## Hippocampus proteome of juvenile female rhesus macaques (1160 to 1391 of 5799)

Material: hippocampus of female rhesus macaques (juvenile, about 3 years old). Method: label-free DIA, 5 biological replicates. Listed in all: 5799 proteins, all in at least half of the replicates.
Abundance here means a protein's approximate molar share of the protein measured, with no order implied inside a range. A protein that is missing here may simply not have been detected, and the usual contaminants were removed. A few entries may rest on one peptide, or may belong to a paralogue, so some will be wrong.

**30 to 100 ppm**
A0A1D5Q3T2; A0A1D5Q422; A0A1D5Q4F5; A0A1D5Q4G7; A0A1D5Q5D5; A0A1D5Q5K4; A0A1D5Q649; A0A1D5Q7S9; A0A1D5Q9M8; A0A1D5QA62; A0A1D5QB83; A0A1D5QD51; A0A1D5QG32; A0A1D5QGI9; A0A1D5QGU6.
A0A1D5QIV4; A0A1D5QKE0; A0A1D5QL47; A0A1D5QNC7; A0A1D5QQZ2; A0A1D5QUI1; A0A1D5R0P8; A0A1D5R2C0; A0A1D5R4B0; A0A1D5R6H8; A0A1D5R8S9; A0A1D5RDX6; A0A1D5RKT6; A0A1D5RL54; ABLIM1 (Actin binding LIM protein 1) [F6YH63].
ACADSB (Short/branched chain specific acyl-CoA dehydrogenase, mitochondrial) [F6Z097]; ACAT2 (Acetyl-CoA acetyltransferase 2) [F6TAZ6]; ACTN2 (F-actin cross-linking protein) [F6VRJ5]; ADAP1 (Arf-GAP with dual PH domain-containing protein 1) [H9FN69]; ADK (Adenosine kinase) [F6Z1Q1]; AGAP2 (Arf-GAP with GTPase, ANK repeat and PH domain-containing protein 2) [F7HCY1]; AK3 (Adenylate kinase 3) [F7H3S6]; ALCAM (CD166 antigen) [F7E9U2]; ALDH9A1 (4-trimethylaminobutyraldehyde dehydrogenase) [A0A1D5QEM0]; ANKS1B (Ankyrin repeat and sterile alpha motif domain containing 1B) [F6YRP8]; ANP32A (Acidic leucine-rich nuclear phosphoprotein 32 family member) [G7MY28]; APOA1 (Apolipoprotein A-I) [F7FQM7]; ARL2 (ADP-ribosylation factor-like protein 2) [H9ESA6]; ARL8B (ADP-ribosylation factor-like protein 8B) [F7F1D7]; ATAT1 (Alpha-tubulin N-acetyltransferase 1) [F7BQ00].
ATIC (Bifunctional purine biosynthesis protein ATIC) [G7N8U6]; ATL1 (Atlastin-1) [F6X4P5]; BLVRB (Flavin reductase (NADPH)) [G7NLH4]; CAB39L (Calcium binding protein 39 like) [F6ZM32]; CACNG8 (Voltage-dependent calcium channel gamma-8 subunit) [A0A1D5QD09]; CAMK1D (calcium/calmodulin-dependent protein kinase) [F7HCQ0]; CAMK4 (Calcium/calmodulin-dependent protein kinase type IV) [H9ER84]; CDC37 (Hsp90 co-chaperone Cdc37) [A0A1D5RA77]; CDH2 (Cadherin-2) [A0A1D5Q6I4]; CDK17 (cyclin-dependent kinase) [F7ATI3]; CELF2 (CUGBP Elav-like family member 2) [A0A1D5Q5K8]; CEPT1 (Choline/ethanolaminephosphotransferase 1) [F7HL54]; CHMP5 (Charged multivesicular body protein 5) [A0A1D5Q4W1]; CLASP2 (CLIP-associating protein 1) [A0A1D5QH76]; CMAS (N-acylneuraminate cytidylyltransferase) [F7H7Q2].
CNN3 (Calponin) [A0A1D5QZM8]; COA6 (Cytochrome c oxidase assembly factor 6 homolog) [F6RUZ2]; COPA (Coatomer subunit alpha) [F7EHZ7]; COPS2 (COP9 signalosome complex subunit 2) [H9G1W2]; COPS5 (COP9 signalosome complex subunit 5) [F7H142]; COPS8 (COP9 signalosome complex subunit 8) [A0A1D5Q9S9]; CORO1B (Coronin) [G7NBX7]; CORO2B (Coronin) [A0A1D5QB73]; CSNK2B (Casein kinase II subunit beta) [F7BB79]; CUL3 (Cullin-3) [F6R900]; DDAH2 (DDAH family member 2, ADMA-independent) [F6SMQ4]; DDB1 (DNA damage-binding protein 1) [F7HN48]; DDX3X (RNA helicase) [A0A1D5Q3M4]; DDX6 (Probable ATP-dependent RNA helicase DDX6) [H9FQP5]; DLG1 (Disks large homolog 1) [F6VPE3].
DMAC2L (ATP synthase subunit s, mitochondrial) [A0A1D5R4H8]; DNAJA2 (DnaJ homolog subfamily A member 2) [G7NP88]; DNAJB1 (DnaJ heat shock protein family (Hsp40) member B1) [H9FTU6]; DPP6 (A-type potassium channel modulatory protein DPP6) [H9FQU8]; ECI1 (Enoyl-CoA delta isomerase 1, mitochondrial) [F6QGV0]; EFHD2 (EF-hand domain family member D2) [F6UUX9]; EGK_01038 (CTLH domain-containing protein) [G7MIC9]; EGK_02067 (Adenylosuccinate synthetase) [G7MFK7]; EGK_02605 (Receptor-type tyrosine-protein phosphatase alpha) [G7N2T6]; EGK_02871 (Small ribosomal subunit protein eS10) [G7N3F3]; EGK_04078 (Leukotriene A(4) hydrolase) [G7N571]; EGK_04412 (Kinesin motor domain-containing protein) [G7N819]; EGK_04825 (Aspartyl aminopeptidase) [G7N900]; EGK_05978 (Cornichon-like protein) [G7NC67]; EGK_09713 (Asparagine--tRNA ligase, cytoplasmic) [G7NKS1].
EGK_10563 (26S proteasome non-ATPase regulatory subunit 8) [G7NMX7]; EGK_11536 (ADP-ribosylation factor) [G7ML03]; EGK_13792 (Late secretory pathway protein AVL9-like protein) [G7MLI9]; EGK_14818 (Ribosomal protein) [F7AMQ7]; EGK_15643 (Phosphopentomutase) [G7MSQ8]; EGK_18602 (FHA domain-containing protein) [G7MWJ0]; EGK_19771 (DUF4605 domain-containing protein) [G7N299]; ELAVL1 (ELAV-like protein) [F7HS28]; EPRS (Bifunctional glutamate/proline--tRNA ligase) [I0FPX4]; ERP29 (Endoplasmic reticulum resident protein 29) [F6QVU7]; F1D888 (Anti-quaternary epitope monoclonal antibody light chain); F6PU89; F6QE28; F6QED1; F6SCE9.
F6STY8; F6WA43 (Uncharacterized protein); F6WYP5; F6XFK1; F6Z628; F7EVE2; F7F8K7; F7GBC7; F7GNS6; F7GUM4; F7H4L0; FARSA (Phenylalanine--tRNA ligase alpha subunit) [A0A1D5Q1V6]; FDPS (Farnesyl pyrophosphate synthase) [F7FI27]; FIS1 (Claudin) [F7CD22]; FKBP3 (peptidylprolyl isomerase) [A0A1D5RJL3].
G7MS41; GBA (Glucosylceramidase) [H9FSU9]; GIT1 (ARF GTPase-activating protein GIT1 isoform 1) [H9FTD4]; GPRIN1 (G protein regulated inducer of neurite outgrowth 1) [F6Z5B6]; GRHPR (Glyoxylate reductase/hydroxypyruvate reductase) [H9G201]; GRIN2B (Glutamate receptor) [F6T8S6]; GRK3 (G protein-coupled receptor kinase) [H9FQI6]; GSK3B (Glycogen synthase kinase-3 beta) [H9EPM1]; GSS (Glutathione synthetase) [F7EMC7]; GSTT1 (glutathione transferase) [H9H5L3]; HIBCH (3-hydroxyisobutyryl-CoA hydrolase) [A0A1D5Q9L3]; HNRNPL (Heteroous nuclear ribonucleoprotein L) [F7AN89]; HSD17B4 (Peroxisomal multifunctional enzyme type 2) [H9Z8E0]; IARS (Isoleucine--tRNA ligase, cytoplasmic) [G7NF14]; IPO7 (Importin 7) [F7H1R6].
IVD (Isovaleryl-CoA dehydrogenase, mitochondrial) [A0A1D5Q8G6]; KARS (Lysine--tRNA ligase) [F6TVH1]; KCTD16 (Potassium channel tetramerization domain containing 16) [F6VK58]; LETM1 (Mitochondrial proton/calcium exchanger protein) [A0A1D5QZE9]; LHPP (Phospholysine phosphohistidine inorganic pyrophosphate phosphatase) [H9EW11]; LINGO1 (Leucine rich repeat and Ig domain containing 1) [A0A1D5R8J7]; LNPK (Endoplasmic reticulum junction formation protein lunapark) [A0A1D5R5A2]; LOC100430319 (Alpha-2-macroglobulin) [F6TNV9]; LOC106999718 (40S ribosomal protein S26) [F7HQQ4]; LOC706087 (40S ribosomal protein S12) [F7HDP3]; LOC706480 (Nucleosome assembly protein 1-like 1) [A0A1D5Q8B6]; LOC719242 (Large ribosomal subunit protein eL20) [F7BSX3]; LRP1 (Prolow-density lipoprotein receptor-related protein 1) [H9EMK7]; LRRC47 (Leucine-rich repeat-containing protein 47) [H9F6E2]; LYPLA1 (Acyl-protein thioesterase 1) [A0A1D5Q5J5].
MARS1 (Methionine--tRNA ligase, cytoplasmic) [F6WGN2]; MAT2B (Methionine adenosyltransferase 2 subunit beta) [F6RZ93]; MATR3 (Matrin-3) [F7CYK2]; MINK1 (non-specific serine/threonine protein kinase) [F6PPK1]; MSN (Moesin) [F6RKW0]; NAGK (N-acetyl-D-glucosamine kinase) [F6WHT9]; ND6 (NADH-ubiquinone oxidoreductase chain 6) [A0A088CE65]; NDRG1 (N-myc downstream regulated 1) [F6SHZ8]; NDUFB5 (NADH dehydrogenase [ubiquinone] 1 beta subcomplex subunit 5, mitochondrial) [F6ZQ85]; NEDD4L (E3 ubiquitin-protein ligase NEDD4-like) [H9FAI5]; NHERF1 (Na(+)/H(+) exchange regulatory cofactor NHE-RF1) [F6TPX1]; NIT1 (Deaminated glutathione amidase) [F6V145]; NMRAL1 (NmrA-like family domain-containing protein 1) [H9FXL3]; NMT1 (Glycylpeptide N-tetradecanoyltransferase) [A0A1D5QTZ0]; NUMBL (NUMB like endocytic adaptor protein) [F6Z2Y7].
PAK3 (Serine/threonine-protein kinase PAK 3) [F6XUQ0]; PALM (Paralemmin-1) [A0A1D5Q535]; PCCB (Propionyl-CoA carboxylase beta chain, mitochondrial) [F7DJ09]; PCYOX1 (Prenylcysteine oxidase 1) [F7HQU2]; PCYT1A (choline-phosphate cytidylyltransferase) [F7GU13]; PDK3 (Protein-serine/threonine kinase) [A0A1D5Q6T5]; PFDN1 (Prefoldin subunit 1) [F7FK57]; PFDN2 (Prefoldin subunit 2) [F6V169]; PFDN5 (Prefoldin subunit 5) [F7HTC8]; PFKL (ATP-dependent 6-phosphofructokinase) [H9FVT0]; PLCD1 (Phosphoinositide phospholipase C) [F6SRP9]; PLXNA4 (Plexin-A4) [F7BXM1]; PPP1R9B (Protein phosphatase 1 regulatory subunit 9B) [F7G993]; PPP2R5C (Serine/threonine-protein phosphatase 2A 56 kDa regulatory subunit) [A0A1D5R4Q2]; PPP6R2 (Serine/threonine-protein phosphatase 6 regulatory subunit 2 isoform 3) [H9G2C6].
PRMT5 (Protein arginine N-methyltransferase 5) [H9FNP7]; PRPS1 (Ribose-phosphate pyrophosphokinase 1) [F6RUH7]; PRPSAP2 (Phosphoribosyl pyrophosphate synthase-associated protein 2) [G8F168]; PRXL2A (Peroxiredoxin-like 2A) [H9Z3J8]; PSMA3 (Proteasome subunit alpha type) [A0A1D5RHS9]; PSMC4 (26S proteasome regulatory subunit 6B) [F7HIL8]; PSMD1 (26S proteasome non-ATPase regulatory subunit 1) [H9FXF7]; PSMD11 (26S proteasome non-ATPase regulatory subunit 11) [G7NGU5]; PSMD2 (26S proteasome non-ATPase regulatory subunit 2) [F6R1X3]; RAB21 (Ras-related protein Rab-21) [A0A1D5QIE2]; RAP1GAP (Rap1 GTPase-activating protein 1 isoform a) [H9FXZ7]; RBM25 (RNA-binding protein 25) [F7C691]; RGS14 (Regulator of G-protein signaling 14) [H9FNV6]; ROCK2 (Rho-associated protein kinase) [F6VT97]; RPL29 (60S ribosomal protein L29) [F6QGB0].
RPL30 (Large ribosomal subunit protein eL30) [F7GQT7]; RPL38 (Large ribosomal subunit protein eL38) [G7NGL5]; RPS14 (Small ribosomal subunit protein uS11) [F6TVI0]; RPS8 (40S ribosomal protein S8) [F7DV33]; RTRAF (RNA transcription, translation and transport factor protein) [F7E9I3]; SCAMP3 (Secretory carrier-associated membrane protein) [F6TUP0]; SH3GL3 (SH3 domain containing GRB2 like 3, endophilin A3) [F7GFI7]; SLC1A4 (Amino acid transporter) [F6PUX4]; SLC32A1 (Vesicular inhibitory amino acid transporter) [F7E8A5]; SND1 (Staphylococcal nuclease domain-containing protein) [G7MMA3]; SNRPB (Small nuclear ribonucleoprotein-associated protein) [A0A1D5Q2L1]; SNRPD3 (Small nuclear ribonucleoprotein Sm D3) [F6X983]; SNX1 (Sorting nexin-1) [F6QIL5]; SRP9 (Signal recognition particle 9 kDa protein) [G7MEF6]; SRSF7 (Serine and arginine rich splicing factor 7) [F7GQT0].
STARD9 (StAR-related lipid transfer protein 9) [F7HKX6]; STOML3 (Stomatin like 3) [F6UXM2]; SYPL1 (Synaptophysin like 1) [F7B9I1]; TARS1 (threonine--tRNA ligase) [H9FZ07]; TFG (Protein TFG isoform 1) [F7HHW2]; TMEM11 (Transmembrane protein 11) [F6UDS1]; TMEM33 (Transmembrane protein 33) [F7H2H1]; TOM1 (Target of myb1 membrane trafficking protein) [F6QK45]; TOMM40 (Mitochondrial import receptor subunit TOM40 homolog) [H9F740]; TP73 (Tumor protein p73) [F7GVM5]; TPM2 (Tropomyosin 2) [F7GSX6]; TPP2 (Tripeptidyl-peptidase 2) [F7FH37]; TRIM28 (Transcription intermediary factor 1-beta) [F7G9W9]; TSPYL4 (Testis-specific Y-encoded-like protein 4) [G7MQP4]; TTYH1 (Protein tweety homolog) [F7H3G4].
TWF2 (Twinfilin actin binding protein 2) [F6UZG1]; UBQLN1 (Ubiquilin 1) [G7NGE8]; UBXN6 (UBX domain-containing protein 6) [F6VEF6]; WBP2 (WW domain binding protein 2) [A0A1D5Q3C3]; WDR33 (pre-mRNA 3' end processing protein WDR33) [F6SBK9]; WDR37 (WD repeat-containing protein 37) [F6ZVS7]; ZNHIT6 (Box C/D snoRNA protein 1) [H9EX15].